# VC_2092 (Citrate synthase) in Vibrio cholerae [Q9KQA8]

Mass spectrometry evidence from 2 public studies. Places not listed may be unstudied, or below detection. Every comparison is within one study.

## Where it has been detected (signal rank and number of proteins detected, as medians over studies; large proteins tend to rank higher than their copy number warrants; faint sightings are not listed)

* cultured cells	no. 86 of 2200 (1 study)

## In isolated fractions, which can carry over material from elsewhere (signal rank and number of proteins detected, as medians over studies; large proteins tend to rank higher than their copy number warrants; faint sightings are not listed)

* cultured cells, membranes	no. 77 of 1700 (1 study)

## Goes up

* Vibrio cholerae cells | rpoN knockout vs wild type | 1.5-fold (n=4)

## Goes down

* Vibrio cholerae cells | luxO and hapR double knockout vs luxO knockout | 1.3-fold (n=4)